Human HEK293T lysate proteins captured by histone H1.2 mono-ubiquitylated at K17 versus unmodified H1.2

Recombinant human histone H1.2 was joined to ubiquitin at lysine 17, in the N-terminal tail, by a click-chemistry triazole linkage that deubiquitylating enzymes cannot cleave. This conjugate and unmodified H1.2, both Strep-tagged, were used as baits to pull down proteins from HEK293T cell lysate. The comparison asks which lysate proteins bind H1.2 differently when it carries ubiquitin at this site.

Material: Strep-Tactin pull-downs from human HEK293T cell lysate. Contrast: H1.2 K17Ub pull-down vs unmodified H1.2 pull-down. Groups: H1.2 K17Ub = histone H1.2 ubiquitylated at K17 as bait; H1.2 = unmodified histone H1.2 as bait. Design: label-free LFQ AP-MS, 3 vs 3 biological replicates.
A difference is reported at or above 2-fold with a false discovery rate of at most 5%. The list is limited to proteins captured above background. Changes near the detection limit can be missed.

Of 1712 proteins compared, 52 were higher and 35 lower in “H1.2 K17Ub” than in “H1.2”.

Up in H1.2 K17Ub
{"symbol": "NISCH", "protein": "Nischarin", "fold change": "46x", "same direction in": "3/3"}
{"symbol": "OLA1", "protein": "Obg-like ATPase 1", "fold change": "29x", "same direction in": "3/3"}
{"symbol": "GYS1", "protein": "Glycogen [starch] synthase, muscle", "fold change": "28x", "same direction in": "3/3"}
{"symbol": "SIRT1", "protein": "NAD-dependent protein deacetylase sirtuin-1", "fold change": "13x", "same direction in": "3/3"}
{"symbol": "IPO5", "protein": "Importin-5", "fold change": "8.6x", "same direction in": "3/3"}
{"symbol": "GPS1", "protein": "COP9 signalosome complex subunit 1", "fold change": "8x", "same direction in": "3/3"}
{"symbol": "TUFM", "protein": "Elongation factor Tu, mitochondrial", "fold change": "7.7x", "same direction in": "3/3"}
{"symbol": "HUWE1", "protein": "E3 ubiquitin-protein ligase HUWE1", "fold change": "6.8x", "same direction in": "3/3"}
{"symbol": "USP7", "protein": "Ubiquitin carboxyl-terminal hydrolase 7", "fold change": "6.8x", "same direction in": "3/3"}
{"symbol": "COPS7A", "protein": "COP9 signalosome complex subunit 7a", "fold change": "6.6x", "same direction in": "3/3"}
{"symbol": "USP34", "protein": "Ubiquitin carboxyl-terminal hydrolase 34", "fold change": "6.2x", "same direction in": "3/3"}
{"symbol": "CUL4A", "protein": "Cullin-4A", "fold change": "5.9x", "same direction in": "3/3"}
{"symbol": "PPIH", "protein": "Peptidyl-prolyl cis-trans isomerase H", "fold change": "5.1x", "same direction in": "3/3"}
{"symbol": "COPS2", "protein": "COP9 signalosome complex subunit 2", "fold change": "5.1x", "same direction in": "3/3"}
{"symbol": "PRPF4", "protein": "U4/U6 small nuclear ribonucleoprotein Prp4", "fold change": "5x", "same direction in": "3/3"}
{"symbol": "CCNT2", "protein": "Cyclin-T2", "fold change": "4.9x", "same direction in": "3/3"}
{"symbol": "CUL4B", "protein": "Cullin-4B", "fold change": "4.7x", "same direction in": "3/3"}
{"symbol": "PPP6C", "protein": "Serine/threonine-protein phosphatase 6 catalytic subunit", "fold change": "4.6x", "same direction in": "3/3"}
{"symbol": "PRPF3", "protein": "U4/U6 small nuclear ribonucleoprotein Prp3", "fold change": "4.6x", "same direction in": "3/3"}
{"symbol": "HEXIM1", "protein": "Protein HEXIM1", "fold change": "4.3x", "same direction in": "3/3"}
{"symbol": "COPS6", "protein": "COP9 signalosome complex subunit 6", "fold change": "4.2x", "same direction in": "3/3"}
{"symbol": "LSM8", "protein": "U6 snRNA-associated Sm-like protein LSm8", "fold change": "4.1x", "same direction in": "3/3"}
{"symbol": "COPS4", "protein": "COP9 signalosome complex subunit 4", "fold change": "3.9x", "same direction in": "3/3"}
{"symbol": "COPS5", "protein": "COP9 signalosome complex subunit 5", "fold change": "3.7x", "same direction in": "3/3"}
{"symbol": "CDC16", "protein": "Cell division cycle protein 16 homolog", "fold change": "3.5x", "same direction in": "3/3"}
{"symbol": "CRTAP", "protein": "Cartilage-associated protein", "fold change": "3.4x", "same direction in": "3/3"}
{"symbol": "AGTPBP1", "protein": "Cytosolic carboxypeptidase 1", "fold change": "3.3x", "same direction in": "3/3"}
{"symbol": "COPS7B", "protein": "COP9 signalosome complex subunit 7b", "fold change": "3.1x", "same direction in": "3/3"}
{"symbol": "COPS8", "protein": "COP9 signalosome complex subunit 8", "fold change": "3.1x", "same direction in": "3/3"}
{"symbol": "ANAPC2", "protein": "Anaphase-promoting complex subunit 2", "fold change": "3.1x", "same direction in": "3/3"}
{"symbol": "SART3", "protein": "Spliceosome associated factor 3, U4/U6 recycling protein", "fold change": "3.1x", "same direction in": "3/3"}
{"symbol": "PPM1G", "protein": "Protein phosphatase 1G", "fold change": "3x", "same direction in": "3/3"}
{"symbol": "PEX19/DCAF8", "protein": "Peroxisomal biogenesis factor 19", "fold change": "3x", "same direction in": "3/3"}
{"symbol": "NUP50", "protein": "Nuclear pore complex protein Nup50", "fold change": "3x", "same direction in": "3/3"}
{"symbol": "UBE2O", "protein": "(E3-independent) E2 ubiquitin-conjugating enzyme", "fold change": "3x", "same direction in": "3/3"}
{"symbol": "H1-1", "protein": "Histone H1.1", "fold change": "2.9x", "same direction in": "3/3"}
{"symbol": "LSM2", "protein": "U6 snRNA-associated Sm-like protein LSm2", "fold change": "2.9x", "same direction in": "3/3"}
{"symbol": "ANAPC10", "protein": "Anaphase-promoting complex subunit 10", "fold change": "2.8x", "same direction in": "3/3"}
{"symbol": "CDC27", "protein": "Cell division cycle protein 27 homolog", "fold change": "2.7x", "same direction in": "3/3"}
{"symbol": "SUMO1", "protein": "Small ubiquitin-related modifier 1", "fold change": "2.7x", "same direction in": "3/3"}
{"symbol": "ANAPC5", "protein": "Anaphase-promoting complex subunit 5", "fold change": "2.6x", "same direction in": "3/3"}
{"symbol": "ANAPC7", "protein": "Anaphase-promoting complex subunit 7", "fold change": "2.6x", "same direction in": "3/3"}
{"symbol": "RO60", "protein": "RNA-binding protein RO60", "fold change": "2.6x", "same direction in": "3/3"}
{"symbol": "SNU13", "protein": "NHP2-like protein 1", "fold change": "2.5x", "same direction in": "3/3"}
{"symbol": "ANAPC1", "protein": "Anaphase-promoting complex subunit 1", "fold change": "2.5x", "same direction in": "3/3"}
{"symbol": "CDC23", "protein": "Cell division cycle protein 23 homolog", "fold change": "2.5x", "same direction in": "3/3"}
{"symbol": "CDC26", "protein": "Anaphase-promoting complex subunit CDC26", "fold change": "2.4x", "same direction in": "3/3"}
{"symbol": "ANAPC4", "protein": "Anaphase-promoting complex subunit 4", "fold change": "2.4x", "same direction in": "3/3"}
{"symbol": "COPS9", "protein": "COP9 signalosome complex subunit 9", "fold change": "2.4x", "same direction in": "3/3"}
{"symbol": "LSM4", "protein": "U6 snRNA-associated Sm-like protein LSm4", "fold change": "2.3x", "same direction in": "3/3"}
{"symbol": "ANAPC16", "protein": "Anaphase-promoting complex subunit 16", "fold change": "2.3x", "same direction in": "3/3"}
{"symbol": "MDN1", "protein": "Midasin", "fold change": "2x", "same direction in": "3/3"}

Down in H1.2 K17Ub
{"gene": "TOM1L2", "name": "TOM1-like protein 2", "fold change": "62x", "same direction in": "3/3"}
{"gene": "RPRD2", "name": "Regulation of nuclear pre-mRNA domain-containing protein 2", "fold change": "11x", "same direction in": "3/3"}
{"gene": "RECQL5", "name": "ATP-dependent DNA helicase Q5", "fold change": "8.7x", "same direction in": "3/3"}
{"gene": "RRP9", "name": "U3 small nucleolar RNA-interacting protein 2", "fold change": "7.5x", "same direction in": "3/3"}
{"gene": "IWS1", "name": "Protein IWS1 homolog", "fold change": "5.9x", "same direction in": "3/3"}
{"gene": "SAP30BP", "name": "SAP30-binding protein", "fold change": "5.7x", "same direction in": "3/3"}
{"gene": "RPRD1B", "name": "Regulation of nuclear pre-mRNA domain-containing protein 1B", "fold change": "5x", "same direction in": "3/3"}
{"gene": "CTR9", "name": "RNA polymerase-associated protein CTR9 homolog", "fold change": "3.9x", "same direction in": "3/3"}
{"gene": "ZRANB2", "name": "Zinc finger Ran-binding domain-containing protein 2", "fold change": "3.7x", "same direction in": "3/3"}
{"gene": "MRPL14", "name": "Large ribosomal subunit protein uL14m", "fold change": "3.4x", "same direction in": "3/3"}
{"gene": "SKIC8", "name": "Superkiller complex protein 8", "fold change": "3.4x", "same direction in": "3/3"}
{"gene": "PAF1", "name": "RNA polymerase II-associated factor 1 homolog", "fold change": "3.2x", "same direction in": "3/3"}
{"gene": "CCNL1", "name": "Cyclin-L1", "fold change": "3.2x", "same direction in": "3/3"}
{"gene": "CENPB", "name": "Major centromere autoantigen B", "fold change": "3.2x", "same direction in": "3/3"}
{"gene": "RPRD1A", "name": "Regulation of nuclear pre-mRNA domain-containing protein 1A", "fold change": "3x", "same direction in": "3/3"}
{"gene": "MIEF1", "name": "Mitochondrial ribosome and complex I assembly factor AltMIEF1", "fold change": "2.9x", "same direction in": "3/3"}
{"gene": "CDC73", "name": "Parafibromin", "fold change": "2.7x", "same direction in": "3/3"}
{"gene": "SET", "name": "Protein SET", "fold change": "2.7x", "same direction in": "3/3"}
{"gene": "SENP3", "name": "Sentrin-specific protease 3", "fold change": "2.7x", "same direction in": "3/3"}
{"gene": "CCNL2", "name": "Cyclin-L2", "fold change": "2.6x", "same direction in": "3/3"}
{"gene": "INTS7", "name": "Integrator complex subunit 7", "fold change": "2.6x", "same direction in": "3/3"}
{"gene": "MRPS12", "name": "Small ribosomal subunit protein uS12m", "fold change": "2.5x", "same direction in": "3/3"}
{"gene": "MRM3", "name": "rRNA methyltransferase 3, mitochondrial", "fold change": "2.5x", "same direction in": "3/3"}
{"gene": "INTS5", "name": "Integrator complex subunit 5", "fold change": "2.5x", "same direction in": "3/3"}
{"gene": "ANP32B", "name": "Acidic leucine-rich nuclear phosphoprotein 32 family member B", "fold change": "2.4x", "same direction in": "3/3"}
{"gene": "LEO1", "name": "RNA polymerase-associated protein LEO1", "fold change": "2.4x", "same direction in": "3/3"}
{"gene": "DCAF1", "name": "DDB1- and CUL4-associated factor 1", "fold change": "2.4x", "same direction in": "3/3"}
{"gene": "MRPL54", "name": "Large ribosomal subunit protein mL54", "fold change": "2.3x", "same direction in": "3/3"}
{"gene": "NPM1", "name": "Nucleophosmin", "fold change": "2.3x", "same direction in": "3/3"}
{"gene": "MRPL12", "name": "Large ribosomal subunit protein bL12m", "fold change": "2.2x", "same direction in": "3/3"}
{"gene": "INTS13", "name": "Integrator complex subunit 13", "fold change": "2.2x", "same direction in": "3/3"}
{"gene": "IPO7", "name": "Importin-7", "fold change": "2.2x", "same direction in": "3/3"}
{"gene": "INTS2", "name": "Integrator complex subunit 2", "fold change": "2.2x", "same direction in": "3/3"}
{"gene": "MTREX", "name": "Exosome RNA helicase MTR4", "fold change": "2.1x", "same direction in": "3/3"}
{"gene": "MRPL46", "name": "Large ribosomal subunit protein mL46", "fold change": "2.1x", "same direction in": "3/3"}

Proteins binding more to the ubiquitylated bait include COP9 signalosome subunits, cullins CUL4A and CUL4B, the deubiquitylases USP7 and USP34, the E3 ligase HUWE1 and the deacetylase SIRT1, many of which recognise ubiquitin or ubiquitylated substrates. Proteins binding less include the PAF1 complex (PAF1, CTR9, CDC73, LEO1), RPRD1A, RPRD1B, RPRD2 and IWS1. The linkage is a non-native triazole mimic of the isopeptide bond, and binding was measured in lysate, not in cells.